Homo sapiens PCDHB10 – Protocadherin beta-10

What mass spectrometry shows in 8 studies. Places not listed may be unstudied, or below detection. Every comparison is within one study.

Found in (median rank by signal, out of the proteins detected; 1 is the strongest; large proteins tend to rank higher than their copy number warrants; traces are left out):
- decidua  #780 of 1900 (1 study)
- chorionic villi  #940 of 1500 (1 study)
- TT cells  #5200 of 8100 (1 study)

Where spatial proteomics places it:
- plasma membrane  iNeurons

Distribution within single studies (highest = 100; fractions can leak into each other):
- MDA-MB-157 cells 100, HCC38 cells 67, T47D cells 51, MCF7 cells 43, down to CAL-51 cells 37

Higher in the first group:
- day 4 vs day 0 of neuronal differentiation, in H9 human embryonic stem cells differentiating into induced neurons by NGN2 induction: 1.4-fold (n=2)
- day 6 vs day 0 of neuronal differentiation, in H9 human embryonic stem cells differentiating into induced neurons by NGN2 induction: 1.5-fold (n=2)
- day 8 vs day 0 of neuronal differentiation, in H9 human embryonic stem cells differentiating into induced neurons by NGN2 induction: 1.6-fold (n=2)
- day 10 vs day 0 of neuronal differentiation, in H9 human embryonic stem cells differentiating into induced neurons by NGN2 induction: 2-fold (n=2)
- day 12 vs day 0 of neuronal differentiation, in H9 human embryonic stem cells differentiating into induced neurons by NGN2 induction: 2.3-fold (n=2)
- differentiated vs undifferentiated, wild type, in human SH-SY5Y neuroblastoma cells: quantified only in Diff WT (n=3)
- differentiation for 10 days vs undifferentiated, wild type, in human SH-SY5Y neuroblastoma cells: 4.4-fold (n=3)

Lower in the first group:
- day 2 vs day 0 of neuronal differentiation, in H9 human embryonic stem cells differentiating into induced neurons by NGN2 induction: 1.3-fold (n=2)